SERPIND1 – Serpin family D member 1, Canis lupus [E2RLN1]

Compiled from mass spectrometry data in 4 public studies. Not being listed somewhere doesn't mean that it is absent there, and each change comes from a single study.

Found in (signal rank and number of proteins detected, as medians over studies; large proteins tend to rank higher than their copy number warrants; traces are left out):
* cerebrospinal fluid | #85 of 1000 (1 study)
* blood plasma | #64 of 220 (1 study)
* mammary tumor | #820 of 2000 (1 study)

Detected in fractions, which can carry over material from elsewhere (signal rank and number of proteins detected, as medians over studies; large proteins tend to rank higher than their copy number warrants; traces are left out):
* cerebrospinal fluid, SEC fraction 4 | #35 of 1100 (1 study)
* cerebrospinal fluid, extracellular vesicles | #42 of 1300 (1 study)
* cerebrospinal fluid, SEC fraction 5 | #78 of 1200 (1 study)
* blood serum, depleted of abundant proteins | #49 of 370 (1 study)
* cerebrospinal fluid, depleted of abundant proteins | #94 of 1100 (1 study)

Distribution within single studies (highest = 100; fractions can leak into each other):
* fractions of cerebrospinal fluid: SEC fraction 4 100, extracellular vesicles 60, whole 40, depleted of abundant proteins 32, down to SEC fraction 5 29

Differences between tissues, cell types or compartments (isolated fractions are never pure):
* SEC fraction 3 (EV-enriched) vs intact CSF, in pooled cerebrospinal fluid from dogs: 1.7-fold higher (n=3)